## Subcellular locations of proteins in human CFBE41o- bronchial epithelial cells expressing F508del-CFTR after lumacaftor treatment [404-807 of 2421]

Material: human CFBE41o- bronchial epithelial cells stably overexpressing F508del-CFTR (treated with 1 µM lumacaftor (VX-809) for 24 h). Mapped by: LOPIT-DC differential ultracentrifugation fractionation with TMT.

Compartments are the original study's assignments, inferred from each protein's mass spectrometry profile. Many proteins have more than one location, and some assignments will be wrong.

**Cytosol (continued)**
NMRAL1 (NmrA-like family domain-containing protein 1) [Q9HBL8]; NNMT (Nicotinamide N-methyltransferase) [P40261]; NOL3 (Nucleolar protein 3) [H3BUN4]; NPEPPS (Aminopeptidase) [E9PLK3]; NRBP1 (Nuclear receptor-binding protein) [Q9UHY1]; NSFL1C (NSFL1 cofactor p47) [Q9UNZ2]; NSUN2 (RNA cytosine C(5)-methyltransferase NSUN2) [Q08J23]; NT5C2 (Cytosolic purine 5'-nucleotidase) [P49902]; NT5DC1 (5'-nucleotidase domain-containing protein 1) [Q5TFE4]; NUB1 (NEDD8 ultimate buster 1) [Q9Y5A7]: UniProt's location: nucleus; NUDC (Nuclear migration protein nudC) [Q9Y266]; NUDCD1 (NudC domain-containing protein 1) [Q96RS6]; NUDCD2 (NudC domain-containing protein 2) [Q8WVJ2]; NUDCD3 (NudC domain-containing protein 3) [Q8IVD9].
NUDT15 (Nucleotide triphosphate diphosphatase NUDT15) [Q9NV35]; NUDT2 (Bis(5'-nucleosyl)-tetraphosphatase [asymmetrical]) [P50583]; NUDT3 (Diphosphoinositol polyphosphate phosphohydrolase 1) [O95989]; NUDT4 (Diphosphoinositol polyphosphate phosphohydrolase 2) [Q9NZJ9]; NUTF2 (Nuclear transport factor 2) [H3BRV9]; OGA (Protein O-GlcNAcase) [O60502]; OGFR (Opioid growth factor receptor) [Q9NZT2]; OLA1 (Obg-like ATPase 1) [Q9NTK5]; OSGEP (tRNA N6-adenosine threonylcarbamoyltransferase) [Q9NPF4]; OXR1 (Oxidation resistance protein 1) [Q8N573]: UniProt's location: mitochondrion; PAFAH1B3 (Platelet-activating factor acetylhydrolase IB subunit alpha1) [Q15102]; PAK2 (Serine/threonine-protein kinase PAK 2) [Q13177]; PANK2 (Pantothenate kinase 2, mitochondrial) [Q9BZ23]; PARK7 (Parkinson disease protein 7) [Q99497].
PBK (Lymphokine-activated killer T-cell-originated protein kinase) [Q96KB5]; PCNA (Proliferating cell nuclear antigen) [P12004]: UniProt's location: nucleus; PCYT2 (Ethanolamine-phosphate cytidylyltransferase) [Q99447]; PDCD6 (Programmed cell death protein 6) [O75340]; PDCD6IP (Programmed cell death 6-interacting protein) [Q8WUM4]; PDE6D (Retinal rod rhodopsin-sensitive cGMP 3',5'-cyclic phosphodiesterase subunit delta) [O43924]; PDLIM1 (PDZ and LIM domain protein 1) [O00151]; PDXDC1 (Pyridoxal-dependent decarboxylase domain-containing protein 1) [Q6P996]; PDXK (Pyridoxal kinase) [O00764]; PEA15 (Astrocytic phosphoprotein PEA-15) [Q15121]; PEBP1 (Phosphatidylethanolamine-binding protein 1) [P30086]; PEPD (Xaa-Pro dipeptidase) [P12955]; PFAS (Phosphoribosylformylglycinamidine synthase) [O15067]; PFDN4 (Prefoldin subunit 4) [Q9NQP4].
PFDN5 (Prefoldin subunit 5) [Q99471]; PGAM1 (Phosphoglycerate mutase 1) [P18669]; PGK1 (Phosphoglycerate kinase 1) [P00558]; PGLS (6-phosphogluconolactonase) [O95336]; PGM1 (Phosphoglucomutase-1) [P36871]; PGM2 (Phosphopentomutase) [Q96G03]; PGM3 (Phosphoacetylglucosamine mutase) [O95394]; PGP (Glycerol-3-phosphate phosphatase) [A6NDG6]; PHGDH (D-3-phosphoglycerate dehydrogenase) [O43175]; PHPT1 (14 kDa phosphohistidine phosphatase) [Q9NRX4]; PITPNA (Phosphatidylinositol transfer protein alpha isoform) [Q00169]; PITPNB (Phosphatidylinositol transfer protein beta isoform) [P48739]: UniProt's location: Golgi and endoplasmic reticulum; PKM (Pyruvate kinase PKM) [P14618]; PLAA (Phospholipase A-2-activating protein) [Q9Y263].
PLIN3 (Perilipin-3) [O60664]; PML (Protein PML) [P29590]; PNP (Purine nucleoside phosphorylase) [P00491]; PNPO (Pyridoxine-5'-phosphate oxidase) [J3QQZ9]; PPA1 (Inorganic pyrophosphatase) [Q15181]; PPAT (Amidophosphoribosyltransferase) [Q06203]; PPCS (Phosphopantothenate--cysteine ligase) [Q9HAB8]; PPID (Peptidyl-prolyl cis-trans isomerase D) [Q08752]; PPM1A (Protein phosphatase 1A) [P35813]; PPM1B (Protein phosphatase 1B) [O75688]; PPM1F (Protein phosphatase 1F) [P49593]; PPM1G (Protein phosphatase 1G) [O15355]; PPME1 (Protein phosphatase methylesterase 1) [Q9Y570]; PPP1R14B (Protein phosphatase 1 regulatory subunit 14B) [Q96C90].
PPP1R14C (Protein phosphatase 1 regulatory subunit 14C) [Q8TAE6]; PPP1R2 (Protein phosphatase inhibitor 2) [P41236]; PPP1R7 (Protein phosphatase 1 regulatory subunit 7) [Q15435]: UniProt's location: nucleus; PPP2CA (Serine/threonine-protein phosphatase 2A catalytic subunit alpha isoform) [P67775]; PPP2R1A (Serine/threonine-protein phosphatase 2A 65 kDa regulatory subunit A alpha isoform) [P30153]; PPP2R1B (Serine/threonine-protein phosphatase 2A 65 kDa regulatory subunit A beta isoform) [P30154]; PPP2R2A (Serine/threonine-protein phosphatase 2A 55 kDa regulatory subunit B alpha isoform) [P63151]; PPP3CA (Protein phosphatase 3 catalytic subunit alpha) [Q08209]; PPP4C (Serine/threonine-protein phosphatase 4 catalytic subunit) [P60510]; PPP4R1 (Serine/threonine-protein phosphatase 4 regulatory subunit 1) [Q8TF05]; PPP4R2 (Serine/threonine-protein phosphatase 4 regulatory subunit 2) [Q9NY27]; PPP4R3A (Serine/threonine-protein phosphatase 4 regulatory subunit 3A) [Q6IN85]; PPP4R3B (Serine/threonine-protein phosphatase 4 regulatory subunit 3B) [Q5MIZ7]; PPP5C (Serine/threonine-protein phosphatase) [H0YDU8].
PPP6C (Serine/threonine-protein phosphatase 6 catalytic subunit) [O00743]; PPP6R1 (Serine/threonine-protein phosphatase 6 regulatory subunit 1) [Q9UPN7]; PPP6R2 (Serine/threonine-protein phosphatase 6 regulatory subunit 2) [O75170]; PPP6R3 (Protein phosphatase 6 regulatory subunit 3) [H7BXH2]; PRDX1 (Peroxiredoxin-1) [Q06830]; PRDX2 (Peroxiredoxin-2) [P32119]; PRDX6 (Peroxiredoxin-6) [P30041]; PREP (Prolyl endopeptidase) [P48147]; PRMT1 (type I protein arginine methyltransferase) [E9PKG1]; PRMT3 (Protein arginine N-methyltransferase 3) [O60678]; PRUNE1 (Exopolyphosphatase PRUNE1) [Q86TP1]; PSAT1 (Phosphoserine aminotransferase) [Q9Y617]; PSMD10 (Proteasome 26S subunit, non-ATPase 10) [B1AJY5]; PSMD5 (26S proteasome non-ATPase regulatory subunit 5) [Q16401].
PSMD9 (Proteasome 26S subunit, non-ATPase 9) [F5H5V4]; PSME3IP1 (Proteasome activator subunit 3 interacting protein 1) [H3BP64]; PSMG3 (Proteasome assembly chaperone 3) [Q9BT73]; PSMG4 (Proteasome assembly chaperone 4) [Q5JS54]; PSPH (Phosphoserine phosphatase) [C9JBI3]; PTGR1 (Prostaglandin reductase 1) [Q14914]; PTPA (Serine/threonine-protein phosphatase 2A activator) [Q15257]; PTRHD1 (Putative peptidyl-tRNA hydrolase PTRHD1) [Q6GMV3]; PXN (Paxillin) [A0A1B0GTU4]; PYCARD (Apoptosis-associated speck-like protein containing a CARD) [Q9ULZ3]; PYCR3 (Pyrroline-5-carboxylate reductase 3) [Q53H96]; PYGB (Glycogen phosphorylase, brain form) [P11216]; PYGL (Glycogen phosphorylase, liver form) [P06737]; QNG1 (Queuosine 5'-phosphate N-glycosylase/hydrolase) [Q5T6V5].
QRICH1 (Transcriptional regulator QRICH1) [Q2TAL8]; RABEP1 (Rab GTPase-binding effector protein 1) [Q15276]; RABEP2 (Rab GTPase-binding effector protein 2) [Q9H5N1]; RABGAP1 (Rab GTPase-activating protein 1) [Q9Y3P9]; RABGEF1 (Rab5 GDP/GTP exchange factor) [Q9UJ41]; RABGGTA (Geranylgeranyl transferase type-2 subunit alpha) [Q92696]; RABGGTB (Geranylgeranyl transferase type-2 subunit beta) [P53611]; RABL2A (Rab-like protein 2A) [Q9UBK7]; RAD23B (UV excision repair protein RAD23 homolog B) [P54727]; RAN (GTP-binding nuclear protein Ran) [B5MDF5]; RANBP1 (Ran-specific GTPase-activating protein) [P43487]; RANBP3 (Ran-binding protein 3) [B7Z7F3]; RAP1GDS1 (Rap1 GTPase-GDP dissociation stimulator 1) [P52306]; RBCK1 (RanBP-type and C3HC4-type zinc finger-containing protein 1) [Q9BYM8].
RELA (RELA proto-oncogene, NF-kB subunit) [A0A087X0W8]; RGS10 (Regulator of G-protein signaling 10) [O43665]; RIC8A (Chaperone Ric-8A) [Q9NPQ8]; RNF31 (RBR-type E3 ubiquitin transferase) [H0YKX0]; RNH1 (Ribonuclease inhibitor) [P13489]; RO60 (RNA-binding protein RO60) [P10155]; RRM2B (Ribonucleoside-diphosphate reductase subunit M2 B) [Q7LG56]; RTF1 (RNA polymerase-associated protein RTF1 homolog) [Q92541]: UniProt's location: nucleus and nucleoplasm; S100A11 (Protein S100-A11) [P31949]; S100A6 (Protein S100-A6) [P06703]; SAE1 (SUMO-activating enzyme subunit 1) [Q9UBE0]: UniProt's location: nucleus; SARS1 (Serine--tRNA ligase, cytoplasmic) [Q5T5C7]; SCRN1 (Secernin-1) [Q12765]; SEC23IP (SEC23-interacting protein) [Q9Y6Y8].
SERPINB1 (Leukocyte elastase inhibitor) [P30740]; SERPINB5 (Serpin B5) [P36952]: UniProt's location: secreted and extracellular space; SERPINB6 (Serpin B6) [P35237]; SET (Protein SET) [Q01105]; SFN (14-3-3 protein sigma) [P31947]; SGTA (Small glutamine-rich tetratricopeptide repeat-containing protein alpha) [O43765]; SH3BGRL3 (SH3 domain-binding glutamic acid-rich-like protein 3) [Q5T123]; SHMT1 (Serine hydroxymethyltransferase, cytosolic) [P34896]; SHTN1 (Shootin-1) [A0MZ66]; SIRT1 (NAD-dependent protein deacetylase sirtuin-1) [Q96EB6]; SMAP (Small acidic protein) [O00193]; SMS (Spermine synthase) [P52788]; SNX1 (Sorting nexin-1) [Q13596]: UniProt's location: endosome membrane and Golgi; SORD (Sorbitol dehydrogenase) [Q00796]: UniProt's location: mitochondrion and cell projection.
SPAG9 (C-Jun-amino-terminal kinase-interacting protein 4) [O60271]; SRM (Spermidine synthase) [P19623]; SSB (Lupus La protein) [P05455]: UniProt's location: nucleus; SSH3 (Protein phosphatase Slingshot homolog 3) [Q8TE77]; SSNA1 (Microtubule nucleation factor SSNA1) [O43805]; SSU72 (RNA polymerase II subunit A C-terminal domain phosphatase SSU72) [Q9NP77]; ST13 (Hsc70-interacting protein) [P50502]; STIP1 (Stress-induced-phosphoprotein 1) [P31948]; STK3 (Serine/threonine-protein kinase 3) [Q13188]; STK4 (Serine/threonine-protein kinase 4) [Q13043]; STMN1 (Stathmin) [P16949]; SUB1 (Activated RNA polymerase II transcriptional coactivator p15) [P53999]: UniProt's location: nucleus; SUGT1 (Protein SGT1 homolog) [Q9Y2Z0]; SULT2B1 (Sulfotransferase 2B1) [O00204].
TACC3 (Transforming acidic coiled-coil-containing protein 3) [Q9Y6A5]; TAGLN2 (Transgelin-2) [P37802]; TALDO1 (Transaldolase) [P37837]; TARS1 (Threonine--tRNA ligase 1, cytoplasmic) [P26639]; TBC1D15 (TBC1 domain family member 15) [Q8TC07]; TBC1D9B (TBC1 domain family member 9B) [Q66K14]: UniProt's location: membrane; TBCA (Tubulin-specific chaperone A) [O75347]; TBCB (Tubulin-folding cofactor B) [Q99426]; TBCD (Tubulin-specific chaperone D) [J3KR97]; TBCE (Tubulin-specific chaperone E) [Q15813]; TCP11L1 (T-complex protein 11-like protein 1) [Q9NUJ3]; TES (Testin) [Q9UGI8]; TFG (Protein TFG) [Q92734]: UniProt's location: endoplasmic reticulum; TGM2 (Protein-glutamine gamma-glutamyltransferase 2) [P21980].
THOP1 (Thimet oligopeptidase) [P52888]; THUMPD1 (THUMP domain-containing protein 1) [Q9NXG2]; TIGAR (Fructose-2,6-bisphosphatase TIGAR) [Q9NQ88]; TIMELESS (Protein timeless homolog) [Q9UNS1]: UniProt's location: nucleus and chromosome; TIPRL (TIP41-like protein) [O75663]; TNPO1 (Transportin-1) [Q92973]; TNPO2 (Transportin-2) [O14787]; TNPO3 (Transportin-3) [Q9Y5L0]; TP53I3 (Quinone oxidoreductase PIG3) [Q53FA7]; TPD52 (Tumor protein D52) [P55327]; TPD52L2 (Tumor protein D54) [O43399]; TPI1 (Triosephosphate isomerase) [P60174]; TPM1 (Tropomyosin alpha-1 chain) [P09493]; TPM2 (Tropomyosin 2) [Q5TCU3].
TPM3 (Tropomyosin 3) [J3KN67]; TPRKB (EKC/KEOPS complex subunit TPRKB) [Q9Y3C4]; TRADD (Tumor necrosis factor receptor type 1-associated DEATH domain protein) [Q15628]; TRIM16 (Tripartite motif-containing protein 16) [O95361]; TRIP13 (Pachytene checkpoint protein 2 homolog) [Q15645]; TRMT1 (tRNA (guanine(26)-N(2))-dimethyltransferase) [Q9NXH9]; TRMT6 (tRNA (adenine(58)-N(1))-methyltransferase non-catalytic subunit TRM6) [Q9UJA5]: UniProt's location: nucleus; TRMT61A (tRNA (adenine(58)-N(1))-methyltransferase catalytic subunit TRMT61A) [Q96FX7]: UniProt's location: nucleus; TSEN15 (tRNA-splicing endonuclease subunit Sen15) [Q8WW01]: UniProt's location: nucleus and nucleolus; TSR2 (Pre-rRNA-processing protein TSR2 homolog) [Q969E8]; TTLL12 (Tubulin--tyrosine ligase-like protein 12) [Q14166]; TUBA1B (Tubulin alpha-1B chain) [P68363]; TUBA1C (Tubulin alpha chain) [F5H5D3]; TUBA4A (Tubulin alpha-4A chain) [P68366].
TUBB (Tubulin beta chain) [P07437]; TUBB2A (Tubulin beta-2A chain) [Q13885]; TUBB3 (Tubulin beta-3 chain) [Q13509]; TUBB4A (Tubulin beta-4A chain) [P04350]; TUBB4B (Tubulin beta-4B chain) [P68371]; TUBB6 (Tubulin beta-6 chain) [Q9BUF5]; TWF1 (Twinfilin-1) [Q12792]; TWF2 (Twinfilin-2) [Q6IBS0]; TXNDC17 (Thioredoxin domain-containing protein 17) [Q9BRA2]; UAP1 (UDP-N-acetylhexosamine pyrophosphorylase) [Q16222]; UBA1 (Ubiquitin-like modifier-activating enzyme 1) [P22314]; UBA2 (SUMO-activating enzyme subunit 2) [Q9UBT2]; UBA3 (NEDD8-activating enzyme E1 catalytic subunit) [Q8TBC4]; UBA6 (Ubiquitin-like modifier-activating enzyme 6) [A0AVT1].
UBAC1 (Ubiquitin-associated domain-containing protein 1) [Q9BSL1]; UBE2B (Ubiquitin-conjugating enzyme E2 B) [P63146]: UniProt's location: cell membrane and nucleus; UBE2C (Ubiquitin-conjugating enzyme E2 C) [O00762]; UBE2D1 (Ubiquitin-conjugating enzyme E2 D1) [P51668]; UBE2G1 (Ubiquitin-conjugating enzyme E2 G1) [P62253]; UBE2H (Ubiquitin-conjugating enzyme E2 H) [P62256]; UBE2K (Ubiquitin-conjugating enzyme E2 K) [P61086]; UBE2L3 (Ubiquitin-conjugating enzyme E2 L3) [P68036]; UBE2L6 (Ubiquitin/ISG15-conjugating enzyme E2 L6) [O14933]; UBE2O ((E3-independent) E2 ubiquitin-conjugating enzyme) [Q9C0C9]; UBE2T (Ubiquitin-conjugating enzyme E2 T) [Q9NPD8]: UniProt's location: nucleus; UBE2V2 (Ubiquitin-conjugating enzyme E2 variant 2) [Q15819]; UBE4B (Ubiquitin conjugation factor E4 B) [O95155]; UBR2 (E3 ubiquitin-protein ligase UBR2) [Q8IWV8]: UniProt's location: nucleus and chromosome.
UBR7 (Putative E3 ubiquitin-protein ligase UBR7) [Q8N806]; UBXN1 (UBX domain-containing protein 1) [Q04323]; UBXN7 (UBX domain-containing protein 7) [O94888]: UniProt's location: nucleus; UCHL3 (Ubiquitin carboxyl-terminal hydrolase isozyme L3) [P15374]; UCK2 (Uridine-cytidine kinase 2) [Q9BZX2]; UMPS (Uridine 5'-monophosphate synthase) [P11172]; UNC45A (Protein unc-45 homolog A) [A0A1W2PNX8]; UROD (Uroporphyrinogen decarboxylase) [P06132]; USP11 (Ubiquitin carboxyl-terminal hydrolase 11) [P51784]; USP15 (Ubiquitin carboxyl-terminal hydrolase 15) [Q9Y4E8]; USP28 (Ubiquitin carboxyl-terminal hydrolase 28) [Q96RU2]: UniProt's location: nucleus and nucleoplasm; USP47 (Ubiquitin carboxyl-terminal hydrolase 47) [Q96K76]; USP5 (Ubiquitin carboxyl-terminal hydrolase 5) [P45974]; VBP1 (Prefoldin subunit 3) [P61758].
VCL (Vinculin) [P18206]; VPS4B (Vacuolar protein sorting-associated protein 4B) [O75351]: UniProt's location: late endosome membrane; VTA1 (Vacuolar protein sorting-associated protein VTA1 homolog) [A0A087WY55]; WARS1 (Tryptophan--tRNA ligase, cytoplasmic) [P23381]; WDR1 (WD repeat-containing protein 1) [O75083]; WDR44 (WD repeat-containing protein 44) [Q5JSH3]; XPNPEP1 (Xaa-Pro aminopeptidase 1) [Q9NQW7]; XPO1 (Exportin-1) [O14980]; XPO7 (Exportin 7) [E7ESC6]; XPOT (Exportin-T) [O43592]; YARS1 (Tyrosine--tRNA ligase, cytoplasmic) [P54577]; YWHAB (14-3-3 protein beta/alpha) [P31946]; YWHAE (14-3-3 protein epsilon) [P62258]; YWHAG (14-3-3 protein gamma) [P61981].
YWHAH (14-3-3 protein eta) [Q04917]; YWHAQ (14-3-3 protein theta) [P27348]; YWHAZ (14-3-3 protein zeta/delta) [P63104]; ZC3HC1 (Zinc finger C3HC-type protein 1) [Q86WB0]: UniProt's location: nucleus; ZER1 (Protein zer-1 homolog) [Q7Z7L7]; ZFYVE16 (Zinc finger FYVE domain-containing protein 16) [Q7Z3T8]; ZNG1B (Zinc-regulated GTPase metalloprotein activator 1B) [Q8IUF1]: UniProt's location: nucleus; ZPR1 (Zinc finger protein ZPR1) [O75312].

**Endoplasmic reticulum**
ABHD12 (Lysophosphatidylserine lipase ABHD12) [Q8N2K0]; ABHD16A (Phosphatidylserine lipase ABHD16A) [A0A0G2JJD3]; ACSL3 (Fatty acid CoA ligase Acsl3) [O95573]; ADPGK (ADP-dependent glucokinase) [Q9BRR6]: UniProt's location: secreted; AGPAT2 (1-acyl-sn-glycerol-3-phosphate acyltransferase beta) [O15120]; AGRN (Agrin) [O00468]: UniProt's location: secreted and extracellular space; ALDH3A2 (Aldehyde dehydrogenase family 3 member A2) [P51648]; ALG1 (Chitobiosyldiphosphodolichol beta-mannosyltransferase) [Q9BT22]; ALG2 (Alpha-1,3/1,6-mannosyltransferase ALG2) [Q9H553]; ALG5 (Dolichyl-phosphate beta-glucosyltransferase) [Q9Y673]; ANO10 (Anoctamin-10) [Q9NW15]: UniProt's location: cell membrane; APMAP (Adipocyte plasma membrane-associated protein) [Q9HDC9]; APP (Amyloid-beta precursor protein) [P05067]; ARL6IP5 (PRA1 family protein 3) [O75915].
ASPH (Aspartyl/asparaginyl beta-hydroxylase) [Q12797]; ATP13A1 (Endoplasmic reticulum transmembrane helix translocase) [Q9HD20]; ATP2A2 (Sarcoplasmic/endoplasmic reticulum calcium ATPase 2) [P16615]; ATP6AP1 (V-type proton ATPase subunit S1) [Q15904]; ATP6AP2 (Renin receptor) [O75787]; AUP1 (Lipid droplet-regulating VLDL assembly factor AUP1) [Q9Y679]; B3GLCT (Beta-1,3-glucosyltransferase) [Q6Y288]; BCAP31 (B-cell receptor-associated protein 31) [P51572]; BNIP1 (Vesicle transport protein SEC20) [Q12981]; CALR (Calreticulin) [P27797]; CALU (Calumenin) [O43852]; CAMLG (Guided entry of tail-anchored proteins factor CAMLG) [P49069]; CANX (Calnexin) [P27824]; CCDC134 (Coiled-coil domain-containing protein 134) [Q9H6E4].
CCDC47 (PAT complex subunit CCDC47) [Q96A33]; CDK5RAP3 (CDK5 regulatory subunit-associated protein 3) [Q96JB5]; CDKAL1 (Threonylcarbamoyladenosine tRNA methylthiotransferase) [Q5VV42]; CDS1 (Phosphatidate cytidylyltransferase 1) [Q92903]; CDS2 (Phosphatidate cytidylyltransferase 2) [O95674]; CERS2 (Ceramide synthase 2) [Q96G23]; CFTR (Cystic fibrosis transmembrane conductance regulator) [E7EPB6]; CHID1 (Chitinase domain-containing protein 1) [Q9BWS9]: UniProt's location: secreted and lysosome; CHP1 (Calcineurin B homologous protein 1) [Q99653]; CISD2 (CDGSH iron-sulfur domain-containing protein 2) [Q8N5K1]; CLCC1 (Chloride channel CLIC-like protein 1) [Q96S66]; CLPTM1 (Putative lipid scramblase CLPTM1) [O96005]; CLPTM1L (Lipid scramblase CLPTM1L) [Q96KA5]; CNPY3 (Protein canopy homolog 3) [Q9BT09].
CNPY4 (Protein canopy homolog 4) [Q8N129]: UniProt's location: secreted; COL12A1 (Collagen alpha-1(XII) chain) [Q99715]: UniProt's location: secreted and extracellular space; COL18A1 (Collagen alpha-1(XVIII) chain) [P39060]: UniProt's location: secreted and extracellular space; CYB5A (Cytochrome b5) [P00167]; CYB5R3 (NADH-cytochrome b5 reductase 3) [P00387]; CYP20A1 (Cytochrome P450 20A1) [Q6UW02]; CYP51A1 (Lanosterol 14-alpha demethylase) [Q16850]; DAD1 (Dolichyl-diphosphooligosaccharide--protein glycosyltransferase subunit DAD1) [F5GXX5]; DDOST (Dolichyl-diphosphooligosaccharide--protein glycosyltransferase 48 kDa subunit) [P39656]; DEGS1 (Sphingolipid delta(4)-desaturase DES1) [O15121]; DHCR7 (7-dehydrocholesterol reductase) [Q9UBM7]; DHRS7B (Dehydrogenase/reductase SDR family member 7B) [A0A0C4DGQ8]; DNAJB11 (DnaJ homolog subfamily B member 11) [Q9UBS4]; DNAJB12 (DnaJ (Hsp40) homolog, subfamily B, member 12, isoform CRA_c) [J3KPS0].
DNAJB14 (DnaJ homolog subfamily B member 14) [Q8TBM8]; DNAJC1 (DnaJ homolog subfamily C member 1) [Q96KC8]; DNAJC10 (DnaJ homolog subfamily C member 10) [Q8IXB1]; DNAJC16 (DnaJ homolog subfamily C member 16) [Q9Y2G8]; DNAJC3 (DnaJ homolog subfamily C member 3) [Q13217]; DPM1 (Dolichol-phosphate mannosyltransferase subunit 1) [H0Y368]; EDEM3 (ER degradation-enhancing alpha-mannosidase-like protein 3) [Q9BZQ6]; EI24 (Etoposide-induced protein 2.4 homolog) [O14681]; ELMOD2 (ELMO domain-containing protein 2) [Q8IZ81]; EMC1 (ER membrane protein complex subunit 1) [Q8N766]; EMC10 (ER membrane protein complex subunit 10) [M0R2A0]; EMC3 (ER membrane protein complex subunit 3) [Q9P0I2]; EMC4 (ER membrane protein complex subunit 4) [Q5J8M3]; EMC7 (Endoplasmic reticulum membrane protein complex subunit 7) [Q9NPA0].
EMC8 (ER membrane protein complex subunit 8) [O43402]; EMD (Emerin) [P50402]: UniProt's location: nucleus; EPHX1 (Epoxide hydrolase 1) [P07099]; ERAP1 (Endoplasmic reticulum aminopeptidase 1) [Q9NZ08]; ERLEC1 (Endoplasmic reticulum lectin 1) [Q96DZ1]; ERLIN1 (Erlin-1) [O75477]; ERLIN2 (Erlin-2) [O94905]; ERMP1 (Endoplasmic reticulum metallopeptidase 1) [Q7Z2K6]; ERP29 (Endoplasmic reticulum resident protein 29) [P30040]; ERP44 (Endoplasmic reticulum resident protein 44) [Q9BS26]; ESYT1 (Extended synaptotagmin-1) [Q9BSJ8]; F8W031 (DUF3456 domain-containing protein); FADS1 (Acyl-CoA (8-3)-desaturase) [A0A0A0MR51]; FADS2 (Acyl-CoA 6-desaturase) [O95864].
FAF2 (FAS-associated factor 2) [Q96CS3]; FAT1 (Protocadherin Fat 1) [Q14517]: UniProt's location: cell membrane and nucleus; FDFT1 (Squalene synthase) [P37268]; FKBP2 (Peptidyl-prolyl cis-trans isomerase FKBP2) [P26885]; FKBP8 (Peptidyl-prolyl cis-trans isomerase FKBP8) [Q14318]: UniProt's location: mitochondrion; FNDC3A (Fibronectin type-III domain-containing protein 3A) [Q9Y2H6]: UniProt's location: Golgi; FNDC3B (Fibronectin type III domain-containing protein 3B) [Q53EP0]; FSTL1 (Follistatin-related protein 1) [Q12841]: UniProt's location: secreted; GPAT3 (Glycerol-3-phosphate acyltransferase 3) [Q53EU6]; GPR89B (Golgi pH regulator B) [P0CG08]: UniProt's location: Golgi; GPX8 (Probable glutathione peroxidase 8) [Q8TED1]; H6PD (GDH/6PGL endoplasmic bifunctional protein) [O95479]; HACD3 (Very-long-chain (3R)-3-hydroxyacyl-CoA dehydratase 3) [Q9P035]; HM13 (Signal peptide peptidase) [Q8TCT9].
HMGCR (3-hydroxy-3-methylglutaryl-coenzyme A reductase) [P04035]; HMOX2 (heme oxygenase (biliverdin-producing)) [A0A087WT44]; HSD17B12 (Very-long-chain 3-oxoacyl-CoA reductase) [Q53GQ0]; HSD17B7 (3-keto-steroid reductase/17-beta-hydroxysteroid dehydrogenase 7) [P56937]; HSP90B1 (Endoplasmin) [P14625]; HSPA5 (Endoplasmic reticulum chaperone BiP) [P11021]; HYOU1 (Hypoxia up-regulated protein 1) [Q9Y4L1]; IGFBP7 (Insulin-like growth factor-binding protein 7) [Q16270]: UniProt's location: secreted; IKBIP (Inhibitor of nuclear factor kappa-B kinase-interacting protein) [Q70UQ0]; ILVBL (2-hydroxyacyl-CoA lyase 2) [A1L0T0]; JAGN1 (Protein jagunal homolog 1) [Q8N5M9]; KLK6 (Kallikrein-6) [Q92876]; KTN1 (Kinectin) [Q86UP2]; LAMB1 (Laminin subunit beta-1) [P07942]: UniProt's location: secreted and extracellular space.
LAMB3 (Laminin subunit beta-3) [Q13751]: UniProt's location: secreted and extracellular space; LAMC1 (Laminin subunit gamma-1) [P11047]: UniProt's location: secreted and extracellular space; LAMC2 (Laminin subunit gamma-2) [Q13753]: UniProt's location: secreted and extracellular space; LCLAT1 (Lysocardiolipin acyltransferase 1) [Q6UWP7]; LMBR1 (Limb region 1 protein homolog) [Q8WVP7]; LNPK (Endoplasmic reticulum junction formation protein lunapark) [Q9C0E8]; LPCAT1 (Lysophosphatidylcholine acyltransferase 1) [Q8NF37]; LPCAT2 (Lysophosphatidylcholine acyltransferase 2) [Q7L5N7]; LPCAT3 (Lysophospholipid acyltransferase 5) [Q6P1A2]; LPGAT1 (Acyl-CoA:lysophosphatidylglycerol acyltransferase 1) [Q92604]; LRPAP1 (Alpha-2-macroglobulin receptor-associated protein) [P30533]; LRRC59 (Leucine-rich repeat-containing protein 59) [Q96AG4]; LSG1 (Large subunit GTPase 1 homolog) [Q9H089]; LSS (Lanosterol synthase) [P48449].
MAGT1 (Dolichyl-diphosphooligosaccharide--protein glycosyltransferase subunit MAGT1) [Q9H0U3]; MANF (Mesencephalic astrocyte-derived neurotrophic factor) [P55145]; MARCHF6 (E3 ubiquitin-protein ligase MARCHF6) [O60337]; MBOAT7 (Membrane-bound acylglycerophosphatidylinositol O-acyltransferase MBOAT7) [Q96N66].